Oryza sativa LOC_Os03g01920, Expressed protein

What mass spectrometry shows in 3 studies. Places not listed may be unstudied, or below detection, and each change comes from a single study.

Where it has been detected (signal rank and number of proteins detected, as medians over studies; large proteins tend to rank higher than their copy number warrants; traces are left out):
- leaf; #1900 of 4500 (2 studies, 1400 to 2400)
- shoot; #2500 of 4300 (1 study)
- shoot (Oryza sativa with Rhizoctonia solani); #2600 of 4300 (1 study)